## Chaetomium thermophilum CTHT_m000390, Cytochrome b

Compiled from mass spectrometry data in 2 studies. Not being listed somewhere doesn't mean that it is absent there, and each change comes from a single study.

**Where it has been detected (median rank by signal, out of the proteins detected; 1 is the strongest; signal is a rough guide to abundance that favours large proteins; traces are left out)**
cultured cells  #1300 of 5000 (1 study)

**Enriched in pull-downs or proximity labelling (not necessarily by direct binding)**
SND3-TwinStrep/CCDC47-FLAG pull-down vs wild-type control pull-down — anti-FLAG pull-downs from Chaetomium thermophilum membranes — quantified only in SND3/CCDC47 IP (n=4)
SND3-TwinStrep/CCDC47-FLAG pull-down vs wild-type control pull-down, both in the ribosome-pellet fraction — ribosome-pellet fraction of anti-FLAG pull-downs from Chaetomium thermophilum membranes — quantified only in SND3/CCDC47 pellet (n=4)